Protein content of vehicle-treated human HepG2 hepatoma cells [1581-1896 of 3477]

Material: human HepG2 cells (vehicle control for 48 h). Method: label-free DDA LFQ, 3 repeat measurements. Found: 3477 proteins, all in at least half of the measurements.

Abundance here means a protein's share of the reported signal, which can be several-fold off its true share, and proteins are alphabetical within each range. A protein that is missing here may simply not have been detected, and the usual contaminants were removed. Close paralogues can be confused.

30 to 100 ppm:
• AAAS (Aladin) [Q9NRG9]
• ABCD3 (ATP-binding cassette sub-family D member 3) [P28288]
• ABHD10 (Palmitoyl-protein thioesterase ABHD10, mitochondrial) [Q9NUJ1]
• ABRAXAS2 (BRISC complex subunit Abraxas 2) [Q15018]
• ACTR10 (Actin-related protein 10) [Q9NZ32]
• ALDH16A1 (Aldehyde dehydrogenase family 16 member A1) [Q8IZ83]
• ALDH4A1 (Delta-1-pyrroline-5-carboxylate dehydrogenase, mitochondrial) [P30038]
• APOBEC3C (DNA dC->dU-editing enzyme APOBEC-3C) [Q9NRW3]
• APPL1 (DCC-interacting protein 13-alpha) [Q9UKG1]
• ARFGEF2 (Brefeldin A-inhibited guanine nucleotide-exchange protein 2) [Q9Y6D5]
• ARFIP2 (Arfaptin-2) [P53365]
• ARGLU1 (Arginine and glutamate-rich protein 1) [Q9NWB6]
• ARPC5L (Actin-related protein 2/3 complex subunit 5-like protein) [Q9BPX5]
• ASAH1 (Acid ceramidase) [A0A1B0GUE3]
• ATAD3A (ATPase family AAA domain-containing protein 3A) [Q9NVI7]
• ATOX1 (Copper transport protein ATOX1) [O00244]
• ATP5ME (ATP synthase F(0) complex subunit e, mitochondrial) [P56385]
• ATP6V1G1 (V-type proton ATPase subunit G 1) [O75348]
• BAX (Apoptosis regulator BAX) [Q07812]
• BID (BH3-interacting domain death agonist) [P55957]
• BIN1 (Myc box-dependent-interacting protein 1) [O00499]
• BMS1 (Ribosome biogenesis protein BMS1 homolog) [Q14692]
• BOP1 (Ribosome biogenesis protein BOP1) [Q14137]
• BYSL (Bystin) [Q13895]
• CCDC124 (Coiled-coil domain-containing protein 124) [Q96CT7]
• CCDC22 (Coiled-coil domain-containing protein 22) [O60826]
• CCS (Copper chaperone for superoxide dismutase) [O14618]
• CD55 (Complement decay-accelerating factor) [P08174]
• CD63 (CD63 antigen) [P08962]
• CD9 (CD9 antigen) [P21926]
• CDH13 (Cadherin-13) [P55290]
• CFL2 (Cofilin-2) [Q9Y281]
• CHAMP1 (Chromosome alignment-maintaining phosphoprotein 1) [Q96JM3]
• CHLSN (Protein cholesin) [Q9BRJ6]
• CHMP5 (Charged multivesicular body protein 5) [Q9NZZ3]
• CLPX (ATP-dependent clpX-like chaperone, mitochondrial) [O76031]
• CMAS (N-acylneuraminate cytidylyltransferase) [Q8NFW8]
• COASY (Bifunctional coenzyme A synthase) [Q13057]
• COL18A1 (Collagen alpha-1(XVIII) chain) [P39060]
• COPG2 (Coatomer subunit gamma-2) [Q9UBF2]
• COPS5 (COP9 signalosome complex subunit 5) [Q92905]
• CORO7 (Coronin-7) [P57737]
• COX6A1 (Cytochrome c oxidase subunit 6A1, mitochondrial) [P12074]
• COX7A2 (Cytochrome c oxidase subunit 7A2, mitochondrial) [P14406]
• CRK (Adapter molecule crk) [P46108]
• CSNK2A2 (Casein kinase II subunit alpha') [P19784]
• CSRP1 (Cysteine and glycine-rich protein 1) [P21291]
• CSRP2 (Cysteine and glycine-rich protein 2) [Q16527]
• CSTF1 (Cleavage stimulation factor subunit 1) [Q05048]
• CTNNBL1 (Beta-catenin-like protein 1) [Q8WYA6]
• CUL5 (Cullin-5) [Q93034]
• CYB5A (Cytochrome b5) [P00167]
• CYB5R1 (NADH-cytochrome b5 reductase 1) [Q9UHQ9]
• DAP3 (Small ribosomal subunit protein mS29) [P51398]
• DCPS (m7GpppX diphosphatase) [Q96C86]
• DCTPP1 (dCTP pyrophosphatase 1) [Q9H773]
• DCXR (L-xylulose reductase) [Q7Z4W1]
• DDX47 (Probable ATP-dependent RNA helicase DDX47) [Q9H0S4]
• DDX50 (ATP-dependent RNA helicase DDX50) [Q9BQ39]
• DENR (Density-regulated protein) [O43583]
• DHRS1 (Dehydrogenase/reductase SDR family member 1) [Q96LJ7]
• DHRS4 (Dehydrogenase/reductase SDR family member 4) [Q9BTZ2]
• DHRS7 (Dehydrogenase/reductase SDR family member 7) [Q9Y394]
• DHX36 (ATP-dependent DNA/RNA helicase DHX36) [Q9H2U1]
• DIABLO (Diablo IAP-binding mitochondrial protein) [Q9NR28]
• DNAJC9 (DnaJ homolog subfamily C member 9) [Q8WXX5]
• DNM2 (Dynamin-2) [P50570]
• DPM3 (Dolichol-phosphate mannosyltransferase subunit 3) [Q9P2X0]
• DPP9 (Dipeptidyl peptidase 9) [Q86TI2]
• EEF1A2 (Elongation factor 1-alpha 2) [Q05639]
• EEF1E1 (Eukaryotic translation elongation factor 1 epsilon-1) [O43324]
• EGFR (Epidermal growth factor receptor) [P00533]
• EIF1 (Eukaryotic translation initiation factor 1) [P41567]
• ENG (Endoglin) [P17813]
• ENSA (Alpha-endosulfine) [O43768]
• EPS15L1 (Epidermal growth factor receptor substrate 15-like 1) [Q9UBC2]
• EPS8L2 (Epidermal growth factor receptor kinase substrate 8-like protein 2) [Q9H6S3]
• ERC1 (ELKS/Rab6-interacting/CAST family member 1) [Q8IUD2]
• EXOC4 (Exocyst complex component 4) [Q96A65]
• EXOC7 (Exocyst complex component 7) [Q9UPT5]
• FAHD1 (Oxaloacetate tautomerase FAHD1, mitochondrial) [Q6P587]
• FAM98B (Protein FAM98B) [Q52LJ0]
• FDFT1 (Squalene synthase) [P37268]
• FKBP15 (FK506-binding protein 15) [Q5T1M5]
• FN3KRP (Ketosamine-3-kinase) [Q9HA64]
• FOXK1 (Forkhead box protein K1) [P85037]
• G6PD (Glucose-6-phosphate 1-dehydrogenase) [P11413]
• GALNT7 (N-acetylgalactosaminyltransferase 7) [Q86SF2]
• GATAD2B (Transcriptional repressor p66-beta) [Q8WXI9]
• GBP1 (Guanylate-binding protein 1) [P32455]
• GFM1 (Elongation factor G, mitochondrial) [Q96RP9]
• GGH (Gamma-glutamyl hydrolase) [Q92820]
• GHITM (Growth hormone-inducible transmembrane protein) [Q9H3K2]
• GIGYF2 (GRB10-interacting GYF protein 2) [Q6Y7W6]
• GIPC1 (PDZ domain-containing protein GIPC1) [O14908]
• GLIPR2 (Golgi-associated plant pathogenesis-related protein 1) [Q9H4G4]
• GNA11 (Guanine nucleotide-binding protein subunit alpha-11) [P29992]
• GOLGA2 (Golgin subfamily A member 2) [Q08379]
• GPD2 (Glycerol-3-phosphate dehydrogenase, mitochondrial) [P43304]
• GTPBP1 (GTP-binding protein 1) [O00178]
• HADH (Hydroxyacyl-coenzyme A dehydrogenase, mitochondrial) [Q16836]
• HAT1 (Histone acetyltransferase type B catalytic subunit) [O14929]
• HCLS1 (Hematopoietic lineage cell-specific protein) [P14317]
• HDAC2 (Histone deacetylase 2) [Q92769]
• HEATR1 (HEAT repeat-containing protein 1) [Q9H583]
• HEL-176 (Epididymis luminal protein 176) [V9HVZ7]
• HIBADH (3-hydroxyisobutyrate dehydrogenase, mitochondrial) [P31937]
• HMGN5 (High mobility group nucleosome-binding domain-containing protein 5) [P82970]
• HMOX1 (Heme oxygenase 1) [P09601]
• HNRNPD (Heterogeneous nuclear ribonucleoprotein D0) [Q14103]
• HNRNPLL (Heterogeneous nuclear ribonucleoprotein L like) [B7WPG3]
• HNRNPR (Heterogeneous nuclear ribonucleoprotein R) [O43390]
• HPCAL1 (Hippocalcin-like protein 1) [P37235]
• IAH1 (Isoamyl acetate-hydrolyzing esterase 1 homolog) [Q2TAA2]
• IFIT5 (Interferon-induced protein with tetratricopeptide repeats 5) [Q13325]
• IK (Protein Red) [Q13123]
• ILKAP (Integrin-linked kinase-associated serine/threonine phosphatase 2C) [Q9H0C8]
• INPPL1 (Phosphatidylinositol 3,4,5-trisphosphate 5-phosphatase 2) [O15357]
• INTS3 (Integrator complex subunit 3) [Q68E01]
• ITGB3 (Integrin beta-3) [P05106]
• ITPRID2 (Protein ITPRID2) [P28290]
• JAG1 (Protein jagged-1) [P78504]
• JPT1 (Jupiter microtubule associated homolog 1) [Q9UK76]
• LAS1L (Ribosomal biogenesis protein LAS1L) [Q9Y4W2]
• LEMD2 (LEM domain-containing protein 2) [Q8NC56]
• LSM6 (U6 snRNA-associated Sm-like protein LSm6) [P62312]
• MACROD1 (ADP-ribose glycohydrolase MACROD1) [Q9BQ69]
• MACROH2A2 (Core histone macro-H2A.2) [Q9P0M6]
• MCM4 (DNA replication licensing factor MCM4) [P33991]
• MCM5 (DNA replication licensing factor MCM5) [P33992]
• MCM7 (DNA replication licensing factor MCM7) [P33993]
• MCTS1/MCTS2 (Malignant T-cell-amplified sequence 1) [Q9ULC4]
• ME1 (NADP-dependent malic enzyme) [P48163]
• MEMO1 (Protein MEMO1) [Q9Y316]
• METAP2 (Methionine aminopeptidase 2) [P50579]
• MFAP1 (Microfibrillar-associated protein 1) [P55081]
• MGST1 (Microsomal glutathione S-transferase 1) [P10620]
• MMS19 (MMS19 nucleotide excision repair protein homolog) [Q96T76]
• MPHOSPH10 (U3 small nucleolar ribonucleoprotein protein MPP10) [O00566]
• MPI (Mannose-6-phosphate isomerase) [P34949]
• MRPL15 (Large ribosomal subunit protein uL15m) [Q9P015]
• MRPL22 (Large ribosomal subunit protein uL22m) [Q9NWU5]
• MRPS16 (Small ribosomal subunit protein bS16m) [Q9Y3D3]
• MRPS18B (Small ribosomal subunit protein mS40) [Q9Y676]
• MRPS22 (Small ribosomal subunit protein mS22) [P82650]
• MRPS25 (Small ribosomal subunit protein mS25) [P82663]
• MRPS31 (Small ribosomal subunit protein mS31) [Q92665]
• MRPS34 (Small ribosomal subunit protein mS34) [P82930]
• MRPS35 (Small ribosomal subunit protein mS35) [P82673]
• MRPS9 (Small ribosomal subunit protein uS9m) [P82933]
• MTOR (Serine/threonine-protein kinase mTOR) [P42345]
• MTX2 (Metaxin-2) [O75431]
• MYADM (Myeloid-associated differentiation marker) [Q96S97]
• NAA10 (N-alpha-acetyltransferase 10) [P41227]
• NAA50 (N-alpha-acetyltransferase 50) [Q9GZZ1]
• NAPG (Gamma-soluble NSF attachment protein) [Q99747]
• NDUFA13 (NADH dehydrogenase [ubiquinone] 1 alpha subcomplex subunit 13) [Q9P0J0]
• NDUFA6 (NADH dehydrogenase [ubiquinone] 1 alpha subcomplex subunit 6) [P56556]
• NDUFAF2 (NADH dehydrogenase [ubiquinone] 1 alpha subcomplex assembly factor 2) [Q8N183]
• NDUFB6 (NADH dehydrogenase [ubiquinone] 1 beta subcomplex subunit 6) [O95139]
• NDUFB7 (NADH dehydrogenase [ubiquinone] 1 beta subcomplex subunit 7) [P17568]
• NDUFB9 (NADH dehydrogenase [ubiquinone] 1 beta subcomplex subunit 9) [Q9Y6M9]
• NDUFS5 (NADH dehydrogenase [ubiquinone] iron-sulfur protein 5) [O43920]
• NDUFS7 (NADH dehydrogenase [ubiquinone] iron-sulfur protein 7, mitochondrial) [F5H5N1]
• NDUFS8 (NADH dehydrogenase [ubiquinone] iron-sulfur protein 8, mitochondrial) [O00217]
• NEK9 (Serine/threonine-protein kinase Nek9) [Q8TD19]
• NHERF2 (Na(+)/H(+) exchange regulatory cofactor NHE-RF2) [Q15599]
• NIPSNAP2 (Protein NipSnap homolog 2) [O75323]
• NLN (Neurolysin, mitochondrial) [Q9BYT8]
• NOC2L (Nucleolar complex protein 2 homolog) [Q9Y3T9]
• NOC3L (Nucleolar complex protein 3 homolog) [Q8WTT2]
• NPM3 (Nucleoplasmin-3) [O75607]
• NUP153 (Nuclear pore complex protein Nup153) [P49790]
• NUP214 (Nuclear pore complex protein Nup214) [P35658]
• NUP98 (Nuclear pore complex protein Nup98-Nup96) [H0YCR0]
• O00373 (LINE-1 retrotransposable element ORF1 protein)
• OAS3 (2'-5'-oligoadenylate synthase 3) [Q9Y6K5]
• OPTN (Optineurin) [Q96CV9]
• PC (Pyruvate carboxylase, mitochondrial) [P11498]
• PCYT1A (Choline-phosphate cytidylyltransferase A) [P49585]
• PDCD6 (Programmed cell death protein 6) [O75340]
• PDP1 ([Pyruvate dehydrogenase [acetyl-transferring]]-phosphatase 1, mitochondrial) [Q9P0J1]
• PDXDC1 (Pyridoxal-dependent decarboxylase domain-containing protein 1) [Q6P996]
• PEX14 (Peroxisomal membrane protein PEX14) [O75381]
• PGP (Glycerol-3-phosphate phosphatase) [A6NDG6]
• PIGS (GPI-anchor transamidase component PIGS) [Q96S52]
• PIP4K2C (Phosphatidylinositol 5-phosphate 4-kinase type-2 gamma) [Q8TBX8]
• PKP3 (Plakophilin-3) [Q9Y446]
• PLPBP (Pyridoxal phosphate homeostasis protein) [O94903]
• PMM2 (Phosphomannomutase 2) [O15305]
• PNPO (Pyridoxine-5'-phosphate oxidase) [Q9NVS9]
• POGZ (Pogo transposable element with ZNF domain) [Q7Z3K3]
• POLR2H (DNA-directed RNA polymerases I, II, and III subunit RPABC3) [P52434]
• PON2 (Serum paraoxonase/arylesterase 2) [Q15165]
• PPCS (Phosphopantothenate--cysteine ligase) [Q9HAB8]
• PPFIBP1 (Liprin-beta-1) [Q86W92]
• PPIF (Peptidyl-prolyl cis-trans isomerase F, mitochondrial) [P30405]
• PPOX (Protoporphyrinogen oxidase) [P50336]
• PPP1R13L (RelA-associated inhibitor) [Q8WUF5]
• PRKACA (cAMP-dependent protein kinase catalytic subunit alpha) [P17612]
• PRKRA (Interferon-inducible double-stranded RNA-dependent protein kinase activator A) [O75569]
• PRNP (Major prion protein) [Q6FGR8]
• PRPF31 (U4/U6 small nuclear ribonucleoprotein Prp31) [Q8WWY3]
• PRPSAP1 (Phosphoribosyl pyrophosphate synthase-associated protein 1) [Q14558]
• PRRC1 (Protein PRRC1) [Q96M27]
• PSPH (Phosphoserine phosphatase) [P78330]
• PTCD3 (Small ribosomal subunit protein mS39) [Q96EY7]
• PTRH2 (Peptidyl-tRNA hydrolase 2, mitochondrial) [Q9Y3E5]
• PTTG1IP (Pituitary tumor-transforming gene 1 protein-interacting protein) [P53801]
• PURA (Transcriptional activator protein Pur-alpha) [Q00577]
• PURB (Transcriptional regulator protein Pur-beta) [Q96QR8]
• PVR (Poliovirus receptor) [P15151]
• PYCR2 (Pyrroline-5-carboxylate reductase 2) [Q96C36]
• QSOX2 (Sulfhydryl oxidase 2) [Q6ZRP7]
• RAB3GAP2 (RAB3 GTPase activating non-catalytic protein subunit 2) [A0A8I5KWJ9]
• RAB5B (Ras-related protein Rab-5B) [P61020]
• RAVER1 (Ribonucleoprotein PTB-binding 1) [Q8IY67]
• RBM10 (RNA-binding protein 10) [P98175]
• RBM12 (RNA-binding protein 12) [Q9NTZ6]
• RBM4 (RNA-binding protein 4) [Q9BWF3]
• RBX1 (E3 ubiquitin-protein ligase RBX1) [P62877]
• RNPS1 (RNA-binding protein with serine-rich domain 1) [H3BV80]
• ROCK1 (Rho-associated protein kinase 1) [Q13464]
• ROMO1 (Reactive oxygen species modulator 1) [P60602]
• RPL26L1 (Ribosomal protein uL24-like) [Q9UNX3]
• RPLP1 (Large ribosomal subunit protein P1) [P05386]
• RPS10 (Small ribosomal subunit protein eS10) [P46783]
• RPS6KA3 (Ribosomal protein S6 kinase alpha-3) [P51812]
• RRAGC/RRAGD (Ras-related GTP-binding protein C) [Q9HB90]
• RRM2 (Ribonucleoside-diphosphate reductase subunit M2) [P31350]
• RRS1 (Ribosome biogenesis regulatory protein homolog) [Q15050]
• RSU1 (Ras suppressor protein 1) [Q15404]
• S100A9 (Protein S100-A9) [P06702]
• SARS2 (Serine--tRNA ligase, mitochondrial) [Q9NP81]
• SCAMP1 (Secretory carrier-associated membrane protein 1) [O15126]
• SCRIB (Protein scribble homolog) [Q14160]
• SCYL1 (N-terminal kinase-like protein) [Q96KG9]
• SDC1 (Syndecan-1) [P18827]
• SDCBP (Syntenin-1) [O00560]
• SEC14L2 (SEC14-like protein 2) [O76054]
• SEC23B (Protein transport protein Sec23B) [Q15437]
• SEC63 (Translocation protein SEC63 homolog) [Q9UGP8]
• SERBP1 (SERPINE1 mRNA-binding protein 1) [Q8NC51]
• SET (SET nuclear proto-oncogene) [A0A0C4DFV9]
• SH3GL1 (Endophilin-A2) [Q99961]
• SKIC2 (Superkiller complex protein 2) [A0A8V8TN04]
• SKIC3 (Superkiller complex protein 3) [Q6PGP7]
• SLTM (SAFB-like transcription modulator) [Q9NWH9]
• SMARCA4 (SWI/SNF related BAF chromatin remodeling complex subunit ATPase 4) [A0A994J6Y9]
• SNRPC (U1 small nuclear ribonucleoprotein C) [P09234]
• SNRPE (Small nuclear ribonucleoprotein E) [P62304]
• SORD (Sorbitol dehydrogenase) [Q00796]
• SP100 (Nuclear autoantigen Sp-100) [P23497]
• SPCS3 (Signal peptidase complex subunit 3) [P61009]
• SRRM1 (Serine/arginine repetitive matrix protein 1) [Q8IYB3]
• SRSF11 (Serine/arginine-rich splicing factor 11) [Q05519]
• SRSF4 (Serine/arginine-rich splicing factor 4) [Q08170]
• SSBP1 (Single-stranded DNA-binding protein, mitochondrial) [Q04837]
• STK10 (Serine/threonine-protein kinase 10) [O94804]
• STK24 (Serine/threonine-protein kinase 24) [Q9Y6E0]
• STRN3 (Striatin-3) [Q13033]
• STUB1 (E3 ubiquitin-protein ligase CHIP) [Q9UNE7]
• STX12 (Syntaxin-12) [Q86Y82]
• STX4 (Syntaxin-4) [Q12846]
• STXBP3 (Syntaxin-binding protein 3) [O00186]
• SUCLG2 (Succinate--CoA ligase [GDP-forming] subunit beta, mitochondrial) [Q96I99]
• SUPT6H (Transcription elongation factor SPT6) [Q7KZ85]
• SYNGR2 (Synaptogyrin-2) [O43760]
• TAP2 (Antigen peptide transporter 2) [X5CMH5]
• TAPBP (Tapasin) [O15533]
• TARS2 (Threonine--tRNA ligase, mitochondrial) [Q9BW92]
• TATDN1 (Deoxyribonuclease TATDN1) [Q6P1N9]
• TBCE (Tubulin-specific chaperone E) [Q15813]
• TBL3 (Transducin beta-like protein 3) [Q12788]
• THOC2 (THO complex subunit 2) [Q8NI27]
• THUMPD1 (THUMP domain-containing protein 1) [Q9NXG2]
• TMCO1 (Calcium load-activated calcium channel) [Q9UM00]
• TMEM126A (Transmembrane protein 126A) [Q9H061]
• TNPO3 (Transportin-3) [Q9Y5L0]
• TOLLIP (Toll-interacting protein) [Q9H0E2]
• TRA2A (Transformer-2 protein homolog alpha) [Q13595]
• TRAPPC3 (Trafficking protein particle complex subunit 3) [O43617]
• TRIM21 (E3 ubiquitin-protein ligase TRIM21) [P19474]
• TRIOBP (TRIO and F-actin-binding protein) [Q9H2D6]
• TRIP10 (Cdc42-interacting protein 4) [Q15642]
• TRIP12 (E3 ubiquitin-protein ligase TRIP12) [Q14669]
• TRIP13 (Pachytene checkpoint protein 2 homolog) [Q15645]
• TRMT10C (tRNA methyltransferase 10 homolog C) [Q7L0Y3]
• TRMT6 (tRNA (adenine(58)-N(1))-methyltransferase non-catalytic subunit TRM6) [Q9UJA5]
• TRMT61A (tRNA (adenine(58)-N(1))-methyltransferase catalytic subunit TRMT61A) [Q96FX7]
• TSG101 (Tumor susceptibility gene 101 protein) [Q99816]
• TSPAN6 (Tetraspanin-6) [O43657]
• TTC9C (Tetratricopeptide repeat protein 9C) [Q8N5M4]
• TUBG1/TUBG2 (Tubulin gamma-1 chain) [P23258]
• TXNRD2 (Thioredoxin reductase 2, mitochondrial) [Q9NNW7]
• UBE2L6 (Ubiquitin/ISG15-conjugating enzyme E2 L6) [O14933]
• UBE2V1 (Ubiquitin-conjugating enzyme E2 variant 1) [Q13404]
• UBLCP1 (Ubiquitin-like domain-containing CTD phosphatase 1) [Q8WVY7]
• UBXN4 (UBX domain-containing protein 4) [Q92575]
• UCHL5 (Ubiquitin carboxyl-terminal hydrolase isozyme L5) [Q9Y5K5]
• UFD1 (Ubiquitin recognition factor in ER-associated degradation protein 1) [Q92890]
• UMPS (Uridine 5'-monophosphate synthase) [P11172]
• USP10 (Ubiquitin carboxyl-terminal hydrolase 10) [Q14694]
• USP39 (Ubiquitin carboxyl-terminal hydrolase 39) [Q53GS9]
• UTRN (Utrophin) [P46939]
• VAMP8 (Vesicle-associated membrane protein 8) [Q9BV40]
• VKORC1 (vitamin-K-epoxide reductase (warfarin-sensitive)) [A0A0S2Z5X7]
• VPS26B (Vacuolar protein sorting-associated protein 26B) [Q4G0F5]
• VPS28 (Vacuolar protein sorting-associated protein 28 homolog) [Q9UK41]
• VTA1 (Vacuolar protein sorting-associated protein VTA1 homolog) [Q9NP79]
• WASHC5 (WASH complex subunit 5) [Q12768]
• XAB2 (Pre-mRNA-splicing factor SYF1) [Q9HCS7]
• XPO5 (Exportin-5) [Q9HAV4]
• YKT6 (Synaptobrevin homolog YKT6) [O15498]
• ZNF207 (BUB3-interacting and GLEBS motif-containing protein ZNF207) [O43670]
• ZNF428 (Zinc finger protein 428) [Q96B54]